## CYRIB CYFIP related Rac1 interactor B in Macaca mulatta [F6YP94]

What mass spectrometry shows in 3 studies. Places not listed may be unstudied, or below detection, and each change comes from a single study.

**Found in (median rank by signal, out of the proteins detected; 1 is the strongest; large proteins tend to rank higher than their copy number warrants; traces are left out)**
* supramarginal gyrus — #490 of 6200 (1 study)
* spleen — #560 of 6400 (1 study)
* frontal pole — #600 of 6000 (1 study)
* superior temporal gyrus — #620 of 6000 (1 study)
* entorhinal cortex — #330 of 1300 (1 study)
* primary visual cortex — #360 of 1200 (1 study)
* thymus — #880 of 6800 (1 study)
* dorsolateral prefrontal cortex — #360 of 1100 (1 study)
* hypothalamus — #900 of 6100 (1 study)
* hippocampus — #980 of 5800 (1 study)
* lung — #1400 of 6200 (1 study)
* pituitary gland — #1700 of 7200 (1 study)
* stomach — #1800 of 6600 (1 study)
* duodenum — #1800 of 5900 (1 study)
* seminal plasma — #980 of 1600 (1 study)
* femoral artery — #1900 of 3500 (1 study)
* adrenal gland — #2800 of 7100 (1 study)
* fallopian tube — #2800 of 6400 (1 study)
* pancreas — #2700 of 5300 (1 study)
* kidney — #2900 of 5900 (1 study)
* uterus — #2900 of 4800 (1 study)
* ileocecum — #3500 of 5300 (1 study)
* thyroid gland — #3500 of 5000 (1 study)